# SAUSA300_1795 – UPF0342 protein SAUSA300_1795 in Staphylococcus aureus

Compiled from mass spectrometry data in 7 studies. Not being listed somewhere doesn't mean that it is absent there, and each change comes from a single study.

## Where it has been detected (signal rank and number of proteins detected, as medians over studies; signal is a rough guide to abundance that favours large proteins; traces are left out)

cultured cells; no. 360 of 1400 (6 studies, 8 to 1000)

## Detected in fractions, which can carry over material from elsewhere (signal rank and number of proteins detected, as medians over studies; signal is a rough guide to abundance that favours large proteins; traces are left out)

cultured cells, culture medium; no. 160 of 950 (2 studies, 130 to 180)

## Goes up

Staphylococcus aureus USA300 Lac (JE2) cells | 6 µM L15 (5 h) vs DMSO | 2.7× (n=4)
cells of Staphylococcus aureus USA300 LAC grown in TSB | 16 h vs 3 h of growth | 1.9× (n=4)
secreted proteins from Staphylococcus aureus USA300 LAC cultures grown in TSB | 16 h vs 3 h of growth | 2.2× (n=4)

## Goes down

Staphylococcus aureus JE2 (MRSA) cultures grown on agar | growth on bovine serum vs growth on BHI | 3.1× (n=5)
Staphylococcus aureus JE2 (MRSA) cultures grown on agar | growth in milk vs growth on BHI | 26× (n=5)
Staphylococcus aureus JE2 (MRSA) cultures grown on agar | growth in milk vs growth on bovine serum | 7.3× (n=5)

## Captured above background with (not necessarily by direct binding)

Staphylococcus aureus USA300 Lac (JE2) cells, UV-irradiated, biotin-clicked and streptavidin-enriched | 6 µM L15 probe vs DMSO | 7.7× (n=4)